**Conserved oligomeric Golgi complex subunit 5 (Cog5), Rattus norvegicus [A0A0G2K9P5]**

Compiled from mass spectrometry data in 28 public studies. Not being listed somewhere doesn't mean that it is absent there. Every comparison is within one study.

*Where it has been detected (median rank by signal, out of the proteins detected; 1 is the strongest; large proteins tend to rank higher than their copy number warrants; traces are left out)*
spermatocytes	no. 870 of 4300 (1 study)
spermatids	no. 870 of 4200 (1 study)
colon	no. 620 of 1800 (1 study)
prostate	no. 1200 of 3900 (1 study)
bone marrow mesenchymal stromal cells	no. 1800 of 7300 (1 study)
Sertoli cells	no. 1500 of 4400 (1 study)
submandibular gland	no. 1700 of 4700 (1 study)
primitive heart tube	no. 2200 of 7100 (1 study)
heart left ventricle	no. 1600 of 3400 (1 study)
RCS cells	no. 1700 of 3400 (1 study)
kidney	no. 2600 of 7600 (2 studies, 2400 to 2800)
NR8383 cells	no. 2300 of 6000 (1 study)
heart primordium	no. 2600 of 7200 (1 study)
neurointermediate lobe of pituitary	no. 2700 of 7400 (2 studies, 2000 to 3300)
heart	no. 2900 of 5500 (4 studies, 2300 to 3600)
cardiomyocytes	no. 2900 of 5500 (1 study)
testis	no. 3000 of 5600 (1 study)
cultured neuronal cells	no. 3500 of 6300 (1 study)
hippocampus	no. 4000 of 8000 (3 studies, 3500 to 4800)
INS-1E cells	no. 4500 of 10000 (1 study)
kidney tubules	no. 3700 of 5900 (1 study)
spinal cord	no. 4300 of 6700 (2 studies, 3700 to 4900)
frontal cortex	no. 4500 of 6700 (1 study)

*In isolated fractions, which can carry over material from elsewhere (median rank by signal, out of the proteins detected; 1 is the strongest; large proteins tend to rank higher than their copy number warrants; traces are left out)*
L6 myoblasts, membranes	no. 1000 of 6200 (1 study)

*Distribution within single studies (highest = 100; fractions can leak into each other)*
fractions of INS-1E cells: cytoplasm 100, whole 52, membranes 37, nucleus 12

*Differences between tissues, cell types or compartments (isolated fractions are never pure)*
Rattus norvegicus INS-1E cells | membrane fraction vs total lysate | 1.6x lower (n=3)
Rattus norvegicus INS-1E cells | nucleus vs total lysate | 4.2x lower (n=3)